# Rbm17 (Splicing factor 45) in Cricetulus griseus

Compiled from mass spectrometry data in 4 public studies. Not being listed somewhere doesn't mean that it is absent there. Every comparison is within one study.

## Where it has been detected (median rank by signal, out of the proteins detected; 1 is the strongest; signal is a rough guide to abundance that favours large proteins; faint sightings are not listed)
  CHO-K1GS cells  #900 of 4700 (1 study)
  CHO-K1 cells  #1600 of 4400 (3 studies, 1500 to 1700)

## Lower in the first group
  concentrated feed (hyperosmolality) vs control medium addition, day 8, in CHO DP-12 cells in fed-batch suspension culture, day 8: 1.7-fold (n=4)